**PRSS55, Peptide-methionine (S)-S-oxide reductase in Sus scrofa [A0A287A5R7]**

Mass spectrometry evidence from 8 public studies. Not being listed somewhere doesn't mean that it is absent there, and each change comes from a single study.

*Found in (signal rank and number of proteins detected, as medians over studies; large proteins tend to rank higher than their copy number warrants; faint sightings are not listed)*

kidney — no. 870 of 3300 (1 study)
sperm — no. 640 of 1500 (2 studies, 510 to 780)
sperm — no. 760 of 1700 (1 study)
liver — no. 2000 of 5600 (1 study)
duodenum — no. 2100 of 3500 (1 study)
lung — no. 3000 of 4600 (1 study)
endometrium — no. 3400 of 5100 (1 study)